# Caenorhabditis elegans nfs-1 cysteine desulfurase

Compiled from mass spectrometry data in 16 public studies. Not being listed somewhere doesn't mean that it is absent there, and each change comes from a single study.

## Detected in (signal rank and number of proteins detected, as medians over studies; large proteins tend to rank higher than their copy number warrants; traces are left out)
- whole animal | rank 950 of 4700 (4 studies, 740 to 1100)
- gonad | rank 840 of 2500 (1 study)
- young adult | rank 1200 of 4900 (1 study)
- whole body | rank 1100 of 3500 (2 studies, 840 to 1400)
- whole organism | rank 1300 of 4300 (4 studies, 920 to 1600)
- L4 larva | rank 1100 of 1700 (1 study)
- adult worm | rank 1200 of 2100 (1 study)
- intestine | rank 1300 of 2100 (1 study)

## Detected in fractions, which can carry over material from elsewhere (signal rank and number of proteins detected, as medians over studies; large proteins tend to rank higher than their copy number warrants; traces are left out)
- whole animal, insoluble fraction | rank 850 of 3900 (1 study)
- whole-animal lysate, soluble fraction | rank 1000 of 4000 (1 study)

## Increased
- added Sip1 vs no added chaperone, in insoluble fraction of lysate from non-synchronized hsp-17 deletion Caenorhabditis elegans heated at 37 °C: 2.8-fold (n=4)

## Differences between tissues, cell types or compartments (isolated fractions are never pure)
- gonad vs intestine, single-worm tissue, in Caenorhabditis elegans: 2.7-fold higher (n=6)